## Ixodes ricinus A0A0K8RQ35 (40S ribosomal protein S8)

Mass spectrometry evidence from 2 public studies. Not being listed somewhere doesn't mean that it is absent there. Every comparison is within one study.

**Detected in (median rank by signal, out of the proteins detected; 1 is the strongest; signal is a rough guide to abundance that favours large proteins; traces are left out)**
- midgut [#280 of 930 (2 studies, 270 to 280)]

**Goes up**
- 1 day of feeding vs unfed — midgut of adult female Ixodes ricinus ticks — 2.2-fold (n=3)
- 3 days of feeding vs unfed — midgut of adult female Ixodes ricinus ticks — 2.6-fold (n=3)